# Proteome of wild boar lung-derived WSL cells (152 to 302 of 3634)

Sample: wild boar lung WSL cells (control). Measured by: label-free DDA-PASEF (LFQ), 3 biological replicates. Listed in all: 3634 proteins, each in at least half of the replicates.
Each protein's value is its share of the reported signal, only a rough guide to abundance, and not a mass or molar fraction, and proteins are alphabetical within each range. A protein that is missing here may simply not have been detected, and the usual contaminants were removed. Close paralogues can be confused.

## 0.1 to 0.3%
ENSSSCP00000000432 (ENSSSCG00000000405 of 1 Hsap:ATP synthase F1 subunit beta - HGNC:830); ENSSSCP00000002505 (ENSSSCG00000002307 ERH mRNA splicing and mitosis factor - VGNC Symbol VGNC:87772); ENSSSCP00000004385 (ENSSSCG00000004058 ezrin - VGNC Symbol VGNC:87856); ENSSSCP00000010514 (ENSSSCG00000009851 descr. not available); ENSSSCP00000012956 (ENSSSCG00000012171 peroxiredoxin 4 - VGNC Symbol VGNC:91783); ENSSSCP00000013160 (ENSSSCG00000012365 moesin - VGNC Symbol VGNC:90426); ENSSSCP00000013894 (ENSSSCG00000013064 eukaryotic translation elongation factor 1 gamma - VGNC Symbol VGNC:87555); ENSSSCP00000016026 (ENSSSCG00000036296 ribosomal protein S25 - HGNC:10413); ENSSSCP00000021676 (ENSSSCG00000026761 chaperonin containing TCP1 subunit 8 - VGNC Symbol VGNC:86386); ENSSSCP00000022947 (ENSSSCG00000028485 Y-box binding protein 1 - VGNC Symbol VGNC:98681); ENSSSCP00000023940 (ENSSSCG00000012961 BAF nuclear assembly factor 1 - VGNC Symbol VGNC:99588); ENSSSCP00000024864 (ENSSSCG00000020976 cysteine and glycine rich protein 1 - VGNC Symbol VGNC:96051); ENSSSCP00000026815 (ENSSSCG00000021355 superoxide dismutase 1 - NCBI gene (formerly Entrezgene) 397036); ENSSSCP00000027922 (ENSSSCG00000030478 descr. not available); ENSSSCP00000028293 (ENSSSCG00000020817 ribosomal protein S16 - VGNC Symbol VGNC:98606); ENSSSCP00000034673 (ENSSSCG00000015073 transgelin - VGNC Symbol VGNC:93730); ENSSSCP00000036957 (ENSSSCG00000035820 thioredoxin domain containing 17 - VGNC Symbol VGNC:94607); ENSSSCP00000037314 (ENSSSCG00000032985 glutamic-oxaloacetic transaminase 2 - VGNC Symbol VGNC:88562); ENSSSCP00000037335 (ENSSSCG00000021620 stress induced phosphoprotein 1 - VGNC Symbol VGNC:93548); ENSSSCP00000041838 (ENSSSCG00000010340 peroxiredoxin like 2A - VGNC Symbol VGNC:91892); ENSSSCP00000043442 (ENSSSCG00000022545 calmodulin 3 - NCBI gene (formerly Entrezgene) 396838); ENSSSCP00000051407 (ENSSSCG00000007278 adenosylhomocysteinase - NCBI gene (formerly Entrezgene) 497050); ENSSSCP00000057383 (ENSSSCG00000013602 heteroous nuclear ribonucleoprotein M - VGNC Symbol VGNC:88924); ENSSSCP00000058493 (ENSSSCG00000040470 ribosomal protein S20 - NCBI gene (formerly Entrezgene) 414395); ENSSSCP00000060715 (ENSSSCG00000035997 ribosomal protein L10 - NCBI gene (formerly Entrezgene) 733593); ENSSSCP00000062987 (ENSSSCG00000039544 descr. not available); ENSSSCP00000063328 (ENSSSCG00000012856 nucleosome assembly protein 1 like 4 - VGNC Symbol VGNC:90577); ENSSSCP00000065356 (ENSSSCG00000014791 ribonucleotide reductase catalytic subunit M1 - VGNC Symbol VGNC:92461).
ENSSSCP00000067153 (ENSSSCG00000012149 RB binding protein 7 chromatin remodeling factor - VGNC Symbol VGNC:92137); ENSSSCP00000067473 (ENSSSCG00000017232 SLC9A3 regulator 1 - VGNC Symbol VGNC:93184); ENSSSCP00000073685 (ENSSSCG00000016738 H2A.Z variant histone 2 - HGNC:20664); GPI (Glucose-6-phosphate isomerase); HSPA1B (Heat shock 70 kDa protein 1B); RACK1 (Small ribosomal subunit protein RACK1); RPL22 (Large ribosomal subunit protein eL22); RPL3 (Large ribosomal subunit protein uL3); RPL35 (Large ribosomal subunit protein uL29); S100A11 (Protein S100-A11).

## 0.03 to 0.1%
ALDH2 (Aldehyde dehydrogenase, mitochondrial); ATP5F1A (ATP synthase F(1) complex subunit alpha, mitochondrial); CS (Citrate synthase, mitochondrial); DDX39B (Spliceosome RNA helicase DDX39B); ENSSSCP00000000070 (ENSSSCG00000000064 aconitase 2 - VGNC Symbol VGNC:97865); ENSSSCP00000000527 (ENSSSCG00000000496 chaperonin containing TCP1 subunit 2 - VGNC Symbol VGNC:86380); ENSSSCP00000002999 (ENSSSCG00000035983 tubulin polymerization promoting protein family member 3 - VGNC Symbol VGNC:94346); ENSSSCP00000003670 (ENSSSCG00000003385 Parkinsonism associated deglycase - VGNC Symbol VGNC:91181); ENSSSCP00000003687 (ENSSSCG00000003402 phosphogluconate dehydrogenase - VGNC Symbol VGNC:91348); ENSSSCP00000004109 (ENSSSCG00000003798 SERPINE1 mRNA binding protein 1 - VGNC Symbol VGNC:92727); ENSSSCP00000004324 (ENSSSCG00000004002 ribosomal protein S5 - VGNC Symbol VGNC:92439); ENSSSCP00000006060 (ENSSSCG00000005656 SET nuclear proto-onco - NCBI gene (formerly Entrezgene) 100514028); ENSSSCP00000006387 (ENSSSCG00000005979 annexin A13 - VGNC Symbol VGNC:85368); ENSSSCP00000008190 (ENSSSCG00000007669 G protein subunit beta 2 - VGNC Symbol VGNC:88531); ENSSSCP00000008332 (ENSSSCG00000007803 Tu translation elongation factor mitochondrial - VGNC Symbol VGNC:94588); ENSSSCP00000009623 (ENSSSCG00000009019 ribosomal protein S3A - VGNC Symbol VGNC:98958); ENSSSCP00000011180 (ENSSSCG00000010493 PDZ and LIM domain 1 - VGNC Symbol VGNC:91281); ENSSSCP00000013506 (ENSSSCG00000012703 RNA binding motif protein X-linked - NCBI gene (formerly Entrezgene) 100158042).
ENSSSCP00000014220 (ENSSSCG00000013381 ribosomal protein S13 - VGNC Symbol VGNC:100853); ENSSSCP00000015028 (ENSSSCG00000014133 ribosomal protein S23 - NCBI gene (formerly Entrezgene) 396638); ENSSSCP00000016385 (ENSSSCG00000015453 protein disulfide isomerase family A member 4 - VGNC Symbol VGNC:91273); ENSSSCP00000016940 (ENSSSCG00000015988 heterogeneous nuclear ribonucleoprotein A3 - HGNC:24941); ENSSSCP00000017521 (ENSSSCG00000016535 caldesmon 1 - VGNC Symbol VGNC:86143); ENSSSCP00000018105 (ENSSSCG00000017089 annexin A6 - VGNC Symbol VGNC:85371); ENSSSCP00000018236 (ENSSSCG00000017213 Jupiter microtubule associated homolog 1 - VGNC Symbol VGNC:99007); ENSSSCP00000018562 (ENSSSCG00000017514 karyopherin subunit beta 1 - VGNC Symbol VGNC:89567); ENSSSCP00000019055 (ENSSSCG00000038144 of 1 Hsap:myosin heavy chain 10 - HGNC:7568); ENSSSCP00000020264 (ENSSSCG00000024316 cytochrome c oxidase subunit 5A - VGNC Symbol VGNC:86924); ENSSSCP00000020790 (ENSSSCG00000029830 ribosomal protein L8 - HGNC:10368); ENSSSCP00000020836 (ENSSSCG00000023128 insulin like growth factor 2 mRNA binding protein 1 - VGNC Symbol VGNC:99006); ENSSSCP00000021889 (ENSSSCG00000029944 fatty acid synthase - VGNC Symbol VGNC:88016); ENSSSCP00000022155 (ENSSSCG00000028886 importin 7 - VGNC Symbol VGNC:89180); ENSSSCP00000022609 (ENSSSCG00000029785 ribosomal protein S9 - VGNC Symbol VGNC:92449); ENSSSCP00000024567 (ENSSSCG00000007586 fascin actin-bundling protein 1 - VGNC Symbol VGNC:88248); ENSSSCP00000029386 (ENSSSCG00000026806 DExH-box helicase 9 - VGNC Symbol VGNC:87299); ENSSSCP00000030365 (ENSSSCG00000006612 S100 calcium binding protein A10 - VGNC Symbol VGNC:92536).
ENSSSCP00000030729 (ENSSSCG00000028553 interleukin enhancer binding factor 2 - VGNC Symbol VGNC:89119); ENSSSCP00000031028 (ENSSSCG00000030798 FUS RNA binding protein - VGNC Symbol VGNC:88267); ENSSSCP00000032352 (ENSSSCG00000035209 acidic nuclear phosphoprotein 32 family member E - HGNC:16673); ENSSSCP00000032899 (ENSSSCG00000011615 RAB7A member RAS onco family - VGNC Symbol VGNC:98273); ENSSSCP00000034646 (ENSSSCG00000017836 platelet activating factor acetylhydrolase 1b regulatory subunit 1 - VGNC Symbol VGNC:99026); ENSSSCP00000034905 (ENSSSCG00000038459 surfeit 2 - VGNC Symbol VGNC:93630); ENSSSCP00000035865 (ENSSSCG00000011272 ribosomal protein L14 - NCBI gene (formerly Entrezgene) 100037994); ENSSSCP00000036235 (ENSSSCG00000003042 descr. not available); ENSSSCP00000036359 (ENSSSCG00000008358 actin related protein 2 - VGNC Symbol VGNC:85051); ENSSSCP00000036642 (ENSSSCG00000000377 descr. not available); ENSSSCP00000037981 (ENSSSCG00000038713 cysteine rich protein 2 - HGNC:2361); ENSSSCP00000040219 (ENSSSCG00000032111 ribosomal protein L7 - VGNC Symbol VGNC:98850); ENSSSCP00000040916 (ENSSSCG00000038947 heteroous nuclear ribonucleoprotein C - NCBI gene (formerly Entrezgene) 100626496); ENSSSCP00000041699 (ENSSSCG00000000522 nucleosome assembly protein 1 like 1 - VGNC Symbol VGNC:90576); ENSSSCP00000041804 (ENSSSCG00000005316 tropomyosin 2 - VGNC Symbol VGNC:94338); ENSSSCP00000041861 (ENSSSCG00000038994 chloride intracellular channel 4 - VGNC Symbol VGNC:86763); ENSSSCP00000041998 (ENSSSCG00000035768 ribosomal protein S15a - HGNC:10389); ENSSSCP00000043939 (ENSSSCG00000013736 peroxiredoxin 2 - VGNC Symbol VGNC:100334).
ENSSSCP00000044679 (ENSSSCG00000039222 of 1 Hsap:brain abundant membrane attached signal protein 1 - HGNC:957); ENSSSCP00000045176 (ENSSSCG00000036716 ribosomal protein L37a - VGNC Symbol VGNC:98296); ENSSSCP00000045371 (ENSSSCG00000006487 chaperonin containing TCP1 subunit 3 - VGNC Symbol VGNC:86381); ENSSSCP00000045785 (ENSSSCG00000022080 ras homolog family member A - VGNC Symbol VGNC:92284); ENSSSCP00000046889 (ENSSSCG00000038348 NME/NM23 nucleoside diphosphate kinase 1 - VGNC Symbol VGNC:99023); ENSSSCP00000048156 (ENSSSCG00000012427 of 1 Hsap:ribosomal protein L9 - HGNC:10369); ENSSSCP00000048317 (ENSSSCG00000014569 descr. not available); ENSSSCP00000048699 (ENSSSCG00000033673 solute carrier family 25 member 6 - VGNC Symbol VGNC:98321); ENSSSCP00000049432 (ENSSSCG00000039460 ribosomal protein L28 - VGNC Symbol VGNC:98604); ENSSSCP00000049623 (ENSSSCG00000039290 myotrophin - VGNC Symbol VGNC:90467); ENSSSCP00000049861 (ENSSSCG00000032213 diazepam binding inhibitor acyl-CoA binding protein - HGNC:2690); ENSSSCP00000050735 (ENSSSCG00000035007 ribosomal protein L17 - NCBI gene (formerly Entrezgene) 100625001); ENSSSCP00000050956 (ENSSSCG00000040642 LIM and SH3 protein 1 - VGNC Symbol VGNC:89646); ENSSSCP00000051262 (ENSSSCG00000008247 succinate-CoA ligase GDP/ADP-forming subunit alpha - VGNC Symbol VGNC:93603); ENSSSCP00000052582 (ENSSSCG00000034448 descr. not available); ENSSSCP00000052911 (ENSSSCG00000003566 nuclear distribution C dynein complex regulator - VGNC Symbol VGNC:90948); ENSSSCP00000054048 (ENSSSCG00000030130 dihydropyrimidinase like 2 - VGNC Symbol VGNC:87430); ENSSSCP00000054320 (ENSSSCG00000017448 keratin 14 - HGNC:6416).
ENSSSCP00000054500 (ENSSSCG00000003691 descr. not available); ENSSSCP00000055545 (ENSSSCG00000015106 hypoxia up-regulated 1 - VGNC Symbol VGNC:89014); ENSSSCP00000056850 (ENSSSCG00000014022 heteroous nuclear ribonucleoprotein H1 - VGNC Symbol VGNC:88920); ENSSSCP00000057392 (ENSSSCG00000040929 tumor protein translationally-controlled 1 - NCBI gene (formerly Entrezgene) 397664); ENSSSCP00000058159 (ENSSSCG00000032010 ribonuclease/angiogenin inhibitor 1 - VGNC Symbol VGNC:100852); ENSSSCP00000058908 (ENSSSCG00000015710 actin related protein 3 - NCBI gene (formerly Entrezgene) 396738); ENSSSCP00000059145 (ENSSSCG00000011612 ribophorin I - VGNC Symbol VGNC:92430); ENSSSCP00000059535 (ENSSSCG00000001543 ribosomal protein L10a - NCBI gene (formerly Entrezgene) 100037993); ENSSSCP00000061545 (ENSSSCG00000007381 tyrosine 3-monooxygenase/tryptophan 5-monooxygenase activation protein beta - VGNC Symbol VGNC:98417); ENSSSCP00000062532 (ENSSSCG00000010682 peroxiredoxin 3 - VGNC Symbol VGNC:91782); ENSSSCP00000063455 (ENSSSCG00000000071 ST13 Hsp70 interacting protein - HGNC:11343); ENSSSCP00000064329 (ENSSSCG00000020808 descr. not available); ENSSSCP00000064393 (ENSSSCG00000015030 dihydrolipoamide S-acetyltransferase - VGNC Symbol VGNC:87325); ENSSSCP00000064923 (ENSSSCG00000006232 RAB2A member RAS onco family - VGNC Symbol VGNC:98252); ENSSSCP00000066664 (ENSSSCG00000034522 thyroid hormone receptor interactor 13 - NCBI gene (formerly Entrezgene) 100337674); ENSSSCP00000066845 (ENSSSCG00000002006 proteasome activator subunit 1 - NCBI gene (formerly Entrezgene) 397572); ENSSSCP00000068821 (ENSSSCG00000010058 small nuclear ribonucleoprotein D3 polypeptide - VGNC Symbol VGNC:93296); ENSSSCP00000069734 (ENSSSCG00000037274 prothymosin alpha - NCBI gene (formerly Entrezgene) 100294684).
ENSSSCP00000069743 (ENSSSCG00000007188 FKBP prolyl isomerase 1A - NCBI gene (formerly Entrezgene) 654323); ENSSSCP00000070623 (ENSSSCG00000043470 descr. not available); ENSSSCP00000070768 (ENSSSCG00000005300 valosin containing protein - NCBI gene (formerly Entrezgene) 397524); ENSSSCP00000072229 (ENSSSCG00000005287 phosphoserine aminotransferase 1 - VGNC Symbol VGNC:91893); ENSSSCP00000072795 (ENSSSCG00000036702 actinin alpha 1 - NCBI gene (formerly Entrezgene) 100513412); ENSSSCP00000073658 (ENSSSCG00000000145 myosin heavy chain 9 - VGNC Symbol VGNC:90512); ENSSSCP00000074234 (ENSSSCG00000008633 protein disulfide isomerase family A member 6 - VGNC Symbol VGNC:91275); GSTO1 (Glutathione S-transferase omega-1); PHGDH (D-3-phosphoglycerate dehydrogenase); PRDX6 (Peroxiredoxin-6); RAB11A (Ras-related protein Rab-11A); RPL21 (Large ribosomal subunit protein eL21); RPL27 (Large ribosomal subunit protein eL27); RPL29 (Large ribosomal subunit protein eL29); RPL6 (Large ribosomal subunit protein eL6); RPS12 (Small ribosomal subunit protein eS12); RPS21 (Small ribosomal subunit protein eS21); RPS28 (Small ribosomal subunit protein eS28).
STMN1 (Stathmin); SUMO2 (Small ubiquitin-related modifier 2); VCL (Vinculin); VDAC1 (Non-selective voltage-gated ion channel VDAC1); VDAC2 (Non-selective voltage-gated ion channel VDAC2).